# Homo sapiens CUGBP Elav-like family member 4 (CELF4)

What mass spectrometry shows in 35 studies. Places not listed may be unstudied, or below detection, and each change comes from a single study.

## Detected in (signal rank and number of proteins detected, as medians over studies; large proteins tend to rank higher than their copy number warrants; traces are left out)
• dentate gyrus | #580 of 4900 (1 study)
• motor cortex | #1100 of 3000 (1 study)
• iPSC-derived dopaminergic neurons | #2300 of 8800 (1 study)
• medulloblastoma | #2200 of 8200 (1 study)
• medulloblastoma tumor | #2300 of 8300 (1 study)
• iPSC-derived neurons | #2300 of 7600 (2 studies, 1900 to 2700)
• temporal cortex | #2100 of 4800 (2 studies, 1900 to 2400)
• neurons | #2400 of 5800 (1 study)
• iPSC-derived midbrain dopaminergic neurons | #2900 of 6800 (2 studies, 2500 to 3200)
• prefrontal cortex | #3200 of 8500 (1 study)
• stem cell-derived islets | #2500 of 4700 (1 study)
• hippocampus | #2400 of 4100 (1 study)
• KCNR cells | #3700 of 8700 (1 study)
• cerebral cortex | #3000 of 5500 (1 study)
• SH-SY5Y cells | #4000 of 9000 (2 studies, 3800 to 4200)
• cerebral organoids | #3500 of 6900 (2 studies, 2600 to 4400)
• double-positive cells | #3300 of 5800 (1 study)
• induced neurons | #3800 of 7600 (3 studies, 2400 to 6700)
• iPSC-derived neural cells | #4200 of 8300 (1 study)
• TT cells | #4300 of 8100 (1 study)
• white matter | #4000 of 6900 (1 study)
• MAST109 cells | #4600 of 8700 (1 study)
• telencephalic organoids | #4000 of 5900 (1 study)
• melanoma | #4500 of 7300 (1 study)
• Mast97 cells | #5300 of 8700 (1 study)
• hippocampal graft (Homo sapiens with Mus musculus) | #5000 of 7600 (1 study)
• NCI-H660 cells | #5900 of 9500 (1 study)
• Merkel cell carcinoma xenograft tumor (Homo sapiens with Mus musculus) | #6500 of 11000 (1 study)

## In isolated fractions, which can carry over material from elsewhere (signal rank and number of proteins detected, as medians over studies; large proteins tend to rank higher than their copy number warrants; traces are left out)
• frontal cortex, sarkosyl-insoluble fraction | #620 of 2100 (1 study)

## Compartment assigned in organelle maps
• nucleus | NCI-H727 cells

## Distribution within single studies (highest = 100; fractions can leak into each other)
• TT cells 100, COR-L24 cells 13

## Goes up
• human cerebral organoids derived from stem cells | day 25 vs day 0 of differentiation | 1.4x (n=4)
• human cerebral organoids derived from stem cells | day 43 vs day 0 of differentiation | 1.7x (n=4)
• human cerebral organoids derived from stem cells | day 70 vs day 0 of differentiation | 2.5x (n=4)
• human cerebral organoids derived from stem cells | day 120 vs day 0 of differentiation | 2.3x (n=4)
• human neural stem cells differentiated in culture for 14 days vs human neural stem cells in culture | 14 days of differentiation (PBS) vs undifferentiated | quantified only in PBS (n=3)
• H9 human embryonic stem cells differentiating into induced neurons by NGN2 induction | day 6 vs day 0 of neuronal differentiation | 1.7x (n=2)
• H9 human embryonic stem cells differentiating into induced neurons by NGN2 induction | day 8 vs day 0 of neuronal differentiation | 4.4x (n=2)
• H9 human embryonic stem cells differentiating into induced neurons by NGN2 induction | day 10 vs day 0 of neuronal differentiation | 8.3x (n=2)
• H9 human embryonic stem cells differentiating into induced neurons by NGN2 induction | day 12 vs day 0 of neuronal differentiation | 3.5x (n=2)
• human iPSC-derived cells carrying doxycycline-inducible NGN2, cultured feeder-free | day 7 of neuronal induction vs undifferentiated iPSCs | quantified only in Day 7 neurons (n=3)
• human iPSC-derived cells carrying doxycycline-inducible NGN2, cultured feeder-free | day 14 of neuronal induction vs undifferentiated iPSCs | quantified only in Day 14 neurons (n=3)
• human KOLF2.1J iPSCs differentiated into neurons in culture | day 3 of neuronal differentiation vs undifferentiated iPSCs | quantified only in day 3 (n=5)
• human KOLF2.1J iPSCs differentiated into neurons in culture | day 7 of neuronal differentiation vs undifferentiated iPSCs | quantified only in day 7 (n=5)
• human KOLF2.1J iPSCs differentiated into neurons in culture | day 10 of neuronal differentiation vs undifferentiated iPSCs | quantified only in day 10 (n=5)
• human KOLF2.1J iPSCs differentiated into neurons in culture | day 14 of neuronal differentiation vs undifferentiated iPSCs | quantified only in day 14 (n=5); this study has 2 more such comparisons
• human SH-SY5Y neuroblastoma cells | differentiated vs undifferentiated, wild type | quantified only in Diff WT (n=3)

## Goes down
• human iPSC-derived (KOLF2.1J) neurons differentiated for 21 days | H1N1 (MOI 5, 5 days) vs mock infection | 2.3x (n=3)
• human iPSC-derived (KOLF2.1J) neurons differentiated for 21 days | HSV-1 (MOI 0.1, 5 days) vs mock infection | 1.7x (n=3)
• hSYN1::dTomato-positive cells FACS-sorted from telencephalic organoids grown from human H9 dual reporter stem cells | day 120 vs day 40 in hSYN1::dTomato+ neurons | 3.3x (n=3)

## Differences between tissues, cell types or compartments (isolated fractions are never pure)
• Homo sapiens iPSC-derived cortical neurons | neurites vs somata, wild-type ZNF804A | 2.1x lower (n=5)
• Homo sapiens | hSYN1::dTomato+ neurons vs SOX2::EGFP+ progenitors at day 40 | 6.9x higher (n=3)